OST1A (Dolichyl-diphosphooligosaccharide--protein glycosyltransferase subunit 1A) in Arabidopsis thaliana

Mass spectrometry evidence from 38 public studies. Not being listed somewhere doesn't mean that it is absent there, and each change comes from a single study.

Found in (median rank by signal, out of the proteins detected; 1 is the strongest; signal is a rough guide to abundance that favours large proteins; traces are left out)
root	rank 610 of 6600 (5 studies, 530 to 1700)
mature pollen	rank 1000 of 3700 (1 study)
cell suspension culture	rank 1400 of 4800 (1 study)
seed	rank 1800 of 7800 (1 study)
cultured cells	rank 1300 of 3500 (3 studies, 1100 to 1600)
shoot	rank 1900 of 5200 (4 studies, 950 to 2600)
dry seed	rank 1400 of 2800 (1 study)
seedling	rank 1800 of 4300 (13 studies, middle half 1600 to 2100)
leaf	rank 1700 of 3200 (3 studies, 400 to 2000)
rosette	rank 2100 of 4600 (2 studies, 2000 to 2300)
leaf epidermis (Arabidopsis thaliana with Fusarium graminearum)	rank 2000 of 3600 (1 study)
whole plant	rank 2800 of 4600 (5 studies, 1600 to 3300)

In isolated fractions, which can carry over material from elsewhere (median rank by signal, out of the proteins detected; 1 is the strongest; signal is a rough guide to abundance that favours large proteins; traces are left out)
inflorescence, nuclei-enriched extract	rank 280 of 3200 (1 study)
root, plasma membrane	rank 800 of 4800 (1 study)
seed, polysomes	rank 1800 of 6400 (1 study)

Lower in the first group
axenic Arabidopsis thaliana seedlings grown in vitro for 24 days; chs5 mutant vs Col-0 wild type, both mock-inoculated: 2-fold (n=3)
Arabidopsis thaliana plants; carbon starvation vs control with carbon, in atg5 knockout: 1.6-fold (n=4)
Arabidopsis thaliana plants; nitrogen starvation vs control with nitrogen, in atg7 knockout: 1.8-fold (n=4)